Title: 2-iminobutanoate/2-iminopropanoate deaminase (Rida), Mus musculus [P52760] (entries 1 to 202 of 405)

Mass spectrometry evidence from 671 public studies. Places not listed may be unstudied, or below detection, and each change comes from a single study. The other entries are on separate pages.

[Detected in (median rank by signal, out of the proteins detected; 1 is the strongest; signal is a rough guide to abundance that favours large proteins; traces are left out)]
primary hepatocytes	#33 of 4900 (2 studies, 28 to 38)
liver	#70 of 4400 (98 studies, middle half 33 to 130)
kidney	#76 of 4800 (28 studies, middle half 34 to 150)
hepatocytes	#92 of 3900 (5 studies, 4 to 1100)
kidney tubules	#140 of 6100 (2 studies, 140 to 150)
kidney cortex	#91 of 1700 (2 studies, 30 to 150)
suprachiasmatic nucleus	#100 of 1500 (1 study)
cancer-associated fibroblasts	#260 of 5500 (1 study)
midbrain	#280 of 5100 (1 study)
AML12 cells	#250 of 4100 (3 studies, 180 to 300)
glomerulus	#260 of 4200 (5 studies, 32 to 540)
kidney (Mus musculus with Mouse kidney parvovirus)	#200 of 2100 (1 study)
blood plasma (Mus musculus with Candida albicans)	#96 of 450 (1 study)
spinal cord	#270 of 3300 (6 studies, 200 to 1200)
pancreatic cancer cells	#440 of 7100 (1 study)
renal proximal tubule cells	#250 of 2000 (1 study)
cortico-hippocampal neurons	#350 of 3800 (1 study)
pancreas	#540 of 7400 (2 studies, 470 to 610)
cerebellum	#370 of 3400 (11 studies, middle half 180 to 560)
cortex	#440 of 4200 (3 studies, 380 to 1000)
oocytes and preimplantation embryos	#360 of 2600 (1 study)
hepatoma cells	#670 of 8600 (1 study)
hippocampal slice culture	#310 of 1800 (1 study)
cortical cultures	#480 of 4200 (1 study)
lens fiber cells	#360 of 2300 (1 study)
astrocytes	#630 of 6800 (2 studies, 270 to 980)
kidney abscess (Mus musculus with Staphylococcus aureus)	#370 of 2100 (1 study)
abscess interface (Mus musculus with Staphylococcus aureus)	#380 of 2200 (1 study)
corpus callosum	#610 of 5100 (2 studies, 520 to 690)
frontal cortex	#590 of 4200 (1 study)
sciatic nerve	#720 of 6400 (5 studies, 480 to 1300)
urine	#230 of 610 (5 studies, 85 to 320)
brainstem	#660 of 5000 (2 studies, 330 to 990)
CGR8 cells	#730 of 6000 (1 study)
cortical cultures (Mus musculus with Human alphaherpesvirus 1)	#600 of 4100 (1 study)
cochlea	#340 of 1300 (1 study)
reprogrammed hepatocytes	#620 of 3800 (1 study)
brain	#720 of 5000 (43 studies, middle half 390 to 1300)
peripheral nerve	#550 of 2900 (1 study)
hypothalamus	#660 of 3900 (9 studies, middle half 590 to 830)
forebrain	#730 of 4700 (2 studies, 480 to 980)
hippocampus	#720 of 4200 (43 studies, middle half 470 to 1200)
type II pneumocytes	#450 of 1600 (1 study)
stomach	#990 of 7400 (2 studies, 720 to 1300)
striatum	#820 of 4600 (10 studies, middle half 670 to 1100)
glomeruli	#1200 of 9700 (1 study)
prostate	#690 of 3100 (2 studies, 610 to 780)
cerebrospinal fluid	#540 of 1800 (5 studies, 350 to 760)
gonadal adipose tissue	#1000 of 6400 (1 study)
ventral mesencephalon	#500 of 1500 (1 study)
thalamus	#940 of 5200 (2 studies, 690 to 1200)
microglia	#1100 of 6000 (9 studies, middle half 980 to 1100)
medial forebrain bundle	#530 of 1500 (1 study)
cerebral cortex	#930 of 4500 (15 studies, middle half 800 to 1200)
sperm	#900 of 4200 (3 studies, 680 to 920)
hippocampal graft (Homo sapiens with Mus musculus)	#1200 of 7600 (1 study)
subcutaneous white adipose tissue	#1100 of 6100 (3 studies, 680 to 1200)
rectus femoris muscle	#730 of 2700 (1 study)
brain endothelial cells	#1000 of 4900 (4 studies, 780 to 1900)
MII oocytes	#1000 of 5200 (3 studies, 710 to 1200)
neural retina	#1200 of 6200 (2 studies, 1100 to 1200)
ventral tegmental area	#850 of 3200 (1 study)
retina	#920 of 3800 (14 studies, middle half 790 to 1300)
cortical astrocytes	#940 of 3900 (2 studies, 390 to 1500)
olfactory bulb	#860 of 3200 (2 studies, 750 to 970)
pluripotent stem cells	#1400 of 7000 (1 study)
1-cell embryo	#740 of 2000 (2 studies, 730 to 760)
caudate putamen	#640 of 1500 (1 study)
Purkinje cells	#860 of 2600 (1 study)
morula	#830 of 2400 (4 studies, 770 to 1400)
metaphase II oocytes	#690 of 1600 (1 study)
visceral adipose tissue	#1400 of 6300 (2 studies, 660 to 2100)
late 2-cell embryo	#1200 of 5200 (2 studies, 1100 to 1400)
subcutaneous adipose tissue	#1400 of 6200 (2 studies, 520 to 2200)
pancreatic epithelial cells	#1300 of 5400 (1 study)
neuroblastoma tumor	#1600 of 8200 (2 studies, 1100 to 2100)
pancreatic cancer organoids	#1200 of 5100 (1 study)
hippocampal neurons	#1500 of 7300 (2 studies, 410 to 2600)
tibialis anterior muscle	#930 of 2800 (1 study)
gonadal white adipocytes	#1500 of 7600 (1 study)
submandibular gland	#1100 of 3900 (1 study)
germinal vesicle oocytes	#1100 of 3800 (2 studies, 750 to 1500)
late 1-cell embryo	#1300 of 5200 (2 studies, 1300 to 1400)
muscle stem cells	#1400 of 5900 (2 studies, 1100 to 1800)
small cell lung cancer cells	#1400 of 5700 (1 study)
intestine	#1400 of 6000 (4 studies, 930 to 2300)
epididymal white adipose tissue	#1300 of 4800 (5 studies, 590 to 1900)
NCU10K cells	#1100 of 3600 (1 study)
sublingual gland	#1200 of 3900 (1 study)
kidney glomerulus	#1800 of 8800 (1 study)
adipose tissue	#1500 of 6500 (1 study)
marginal zone B cells	#1400 of 4900 (1 study)
splenic marginal zone B cells	#1400 of 4900 (1 study)
small intestine epithelium	#1300 of 4200 (2 studies, 1000 to 1600)
spleen	#1700 of 7400 (8 studies, middle half 1100 to 2100)
oocytes	#1200 of 3600 (4 studies, 240 to 3900)
4-cell embryo	#830 of 1700 (4 studies, 630 to 1200)
nucleus accumbens	#830 of 1700 (4 studies, 600 to 1000)
forepaw	#860 of 1800 (1 study)
large intestine	#1700 of 7300 (1 study)
cultured microglia	#1700 of 7000 (1 study)
prefrontal cortex	#1500 of 5600 (4 studies, 1200 to 1800)
iKras PDAC cells	#1500 of 5100 (1 study)
muscle	#1200 of 3500 (1 study)
tear fluid	#670 of 1100 (1 study)
pancreatic islets	#1600 of 5700 (4 studies, 600 to 1900)
motor cortex	#940 of 2100 (1 study)
dorsal root ganglion	#1800 of 7900 (3 studies, 1500 to 3000)
lung	#1600 of 5800 (13 studies, middle half 1300 to 2600)
full-grown oocytes	#990 of 2200 (1 study)
intestinal organoids	#1400 of 4400 (2 studies, 1200 to 1600)
lens	#1200 of 3100 (2 studies, 940 to 1400)
jejunum	#1600 of 5400 (3 studies, 660 to 2300)
2-cell embryo	#930 of 1800 (2 studies, 650 to 1200)
soleus muscle	#1400 of 4200 (5 studies, 1200 to 2900)
mIMCD-3 cells	#1600 of 5100 (2 studies, 1100 to 2000)
brown adipose tissue	#1500 of 4700 (8 studies, middle half 1200 to 2000)
bone marrow	#1700 of 6200 (3 studies, 1200 to 2200)
8-cell embryo	#970 of 1900 (4 studies, 540 to 1400)
splenic red pulp macrophages	#1800 of 6400 (1 study)
peritoneal macrophages	#1900 of 6800 (1 study)
kidney medullary cells	#1500 of 4200 (1 study)
hippocampal CA pyramidal cell layer	#1400 of 3800 (1 study)
liver sinusoidal endothelial cells	#1900 of 6500 (1 study)
embryo	#1700 of 5400 (2 studies, 1200 to 2200)
skeletal muscle	#1300 of 3200 (10 studies, middle half 1100 to 1600)
MIN6 cells	#2100 of 8300 (1 study)
dentate gyrus granule cell layer	#1400 of 3700 (1 study)
CD4+ T cells	#2000 of 7100 (5 studies, 1800 to 3400)
cortical neurons	#1900 of 6200 (4 studies, 960 to 5000)
skeletal muscle fibers	#1100 of 1800 (1 study)
thymus	#2200 of 7800 (3 studies, 1900 to 2400)
preCFU-E bone marrow progenitors	#1700 of 4400 (1 study)
lung fibroblasts	#2100 of 7100 (1 study)
intestinal crypts	#1600 of 4100 (1 study)
C2C12 myotubes	#1900 of 5300 (2 studies, 720 to 3100)
heart	#1800 of 4600 (17 studies, middle half 1300 to 2300)
tendon	#1600 of 3600 (1 study)
gastruloids	#1900 of 5000 (1 study)
spinal cord stem cell cultures	#1900 of 4900 (1 study)
intestinal epithelial cells	#2300 of 7300 (1 study)
gastrocnemius muscle	#1600 of 3400 (5 studies, 480 to 3300)
blood plasma	#1100 of 1700 (2 studies, 560 to 1700)
bEnd.3 cells	#2000 of 5300 (2 studies, 1900 to 2000)
BV-2 cells	#2100 of 6100 (4 studies, 1500 to 3100)
heart infarct border zone	#1500 of 2900 (1 study)
calvarial osteoblasts	#2000 of 4800 (1 study)
immortalized bone marrow-derived macrophages	#1800 of 3900 (4 studies, 1200 to 2700)
circle of Willis	#1800 of 4000 (1 study)
colon	#2300 of 6100 (6 studies, 1600 to 3900)
3T3-L1 adipocytes	#1600 of 3000 (1 study)
neocortex	#2100 of 5100 (1 study)
aorta	#1900 of 4400 (3 studies, 1600 to 2400)
blood basophils	#1800 of 3700 (1 study)
Ba/F3 cells	#2300 of 5700 (1 study)
blastocyst	#2000 of 4300 (4 studies, 930 to 2500)
preMegE bone marrow progenitors	#2000 of 4200 (1 study)
podocytes	#2200 of 5500 (2 studies)
BMA3.1A7 cells	#2300 of 5500 (1 study)
B cells	#2400 of 6000 (3 studies, 2300 to 3600)
B16-F10 cells	#2600 of 7400 (1 study)
reticulocytes	#1400 of 2000 (1 study)
embryonic stem cells	#2200 of 5000 (24 studies, middle half 1700 to 2800)
femur	#2400 of 6200 (1 study)
saliva	#1600 of 2700 (1 study)
forearm bone	#2500 of 6400 (1 study)
ovary	#2600 of 6900 (2 studies, 2100 to 3100)
Paneth cells	#2100 of 4600 (1 study)
embryonic fibroblasts	#2500 of 6500 (17 studies, middle half 2000 to 2900)
mammary xenograft tumor (Homo sapiens with Mus musculus)	#2900 of 8100 (1 study)
retinal progenitor cells	#2200 of 4700 (1 study)
quadriceps muscle	#2100 of 4200 (2 studies, 1900 to 2400)
activated B cells	#2900 of 7800 (2 studies, 2700 to 3100)
thoracic aorta	#2900 of 7900 (1 study)
pancreatic ductal adenocarcinoma xenograft (Homo sapiens with Mus musculus)	#1800 of 2800 (1 study)
cortical thymic epithelial cells	#1800 of 2900 (1 study)
granulosa cells	#1900 of 3200 (1 study)
alveolar type 2 cells	#2000 of 3700 (1 study)
peritoneal exudate cells	#2300 of 4700 (1 study)
left ventricle	#2300 of 4900 (4 studies, 1300 to 2800)
fibroblasts	#2700 of 6400 (2 studies, 2000 to 3400)
paw skin	#2800 of 6900 (2 studies, 2500 to 3100)
cecum	#2200 of 4200 (1 study)
small intestine	#2800 of 6900 (1 study)
Paneth cells (Mus musculus with Salmonella enterica)	#2300 of 4600 (1 study)
colon epithelium (Mus musculus with Citrobacter rodentium)	#2700 of 6300 (1 study)
Hepa 1-6 cells	#3000 of 7800 (1 study)
peritoneal mast cells	#2400 of 4700 (1 study)
neural stem cells	#1900 of 3100 (3 studies, 880 to 2100)
hematopoietic progenitor cells	#2800 of 6600 (1 study)
lung tumor	#2600 of 5500 (1 study)
IMG microglial cells	#3100 of 7700 (2 studies, 2800 to 3400)
LLC cells	#2600 of 5500 (1 study)
inhibitory forebrain neurons	#2100 of 3800 (1 study)
Y1 cells	#2100 of 3400 (1 study)
pelvis	#2800 of 6100 (1 study)
B16 cells	#2700 of 5600 (1 study)
anterior presomitic mesoderm	#3200 of 7500 (1 study)
mast cells	#3000 of 6600 (1 study)
spleen B cells	#2800 of 5900 (2 studies, 2600 to 3000)
Th17 cells	#2500 of 4600 (2 studies, 2100 to 2900)
lymph node T cells	#3100 of 7000 (1 study)